**rCG_42519 Citrate synthase in Rattus norvegicus**

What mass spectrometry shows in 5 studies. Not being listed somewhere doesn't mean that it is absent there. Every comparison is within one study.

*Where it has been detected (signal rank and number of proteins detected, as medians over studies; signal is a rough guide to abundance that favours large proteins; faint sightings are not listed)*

* cardiomyocyte-neuron co-culture; no. 260 of 2500 (1 study)
* retina; no. 190 of 350 (1 study)
* visual cortex; no. 500 of 1900 (1 study)

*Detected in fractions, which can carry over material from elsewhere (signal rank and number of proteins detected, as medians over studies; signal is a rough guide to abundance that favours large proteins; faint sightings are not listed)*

* heart, mitochondria; no. 62 of 790 (1 study)
* cardiomyocytes, membranes and myofilaments; no. 180 of 1500 (1 study)